# PGK1, Phosphoglycerate kinase 1 in Macaca fascicularis [Q60HD8]

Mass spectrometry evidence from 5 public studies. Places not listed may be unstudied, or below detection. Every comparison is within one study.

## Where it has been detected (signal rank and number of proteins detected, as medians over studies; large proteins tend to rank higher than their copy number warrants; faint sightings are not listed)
• spinal cord; no. 31 of 5200 (1 study)
• cerebral cortex; no. 35 of 5300 (1 study)
• liver; no. 320 of 4300 (1 study)
• sperm; no. 210 of 1500 (1 study)
• cerebrospinal fluid; no. 360 of 640 (1 study)

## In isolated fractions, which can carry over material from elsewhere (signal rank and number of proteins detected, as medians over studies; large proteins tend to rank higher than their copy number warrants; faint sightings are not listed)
• cerebral cortex, synaptosomes; no. 160 of 7900 (1 study)